Title: TG 20:4_44:9

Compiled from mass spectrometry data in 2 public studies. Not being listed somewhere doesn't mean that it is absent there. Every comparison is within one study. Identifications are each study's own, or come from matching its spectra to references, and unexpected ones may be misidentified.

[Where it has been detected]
liver tumor (Mus musculus)  1 study

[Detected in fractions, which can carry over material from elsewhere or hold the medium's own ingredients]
SH-SY5Y cells, endolysosomes (Homo sapiens)  1 study

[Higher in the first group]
hepatocellular carcinoma tumor tissue of adult male C57BL/6N mice vs liver of adult male C57BL/6N mice; tumor vs adjacent liver, high fat diet with diethylnitrosamine: 25× (n=4)